# ESYT2 (Extended synaptotagmin-2) in Bos taurus

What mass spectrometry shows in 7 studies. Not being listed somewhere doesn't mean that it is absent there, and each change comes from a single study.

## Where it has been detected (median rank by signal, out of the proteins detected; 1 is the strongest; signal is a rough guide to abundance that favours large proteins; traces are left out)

- granulosa cells; #580 of 4100 (1 study)
- MDBK cells; #620 of 3100 (1 study)
- MDBK cells (Bos taurus with Caprine alphaherpesvirus 1); #640 of 3100 (1 study)
- anterior pituitary; #1300 of 3800 (1 study)
- kidney; #1600 of 5200 (1 study)
- arcuate nucleus; #1400 of 4300 (1 study)
- rumen epithelium; #1800 of 3000 (1 study)
- testis; #2500 of 4400 (1 study)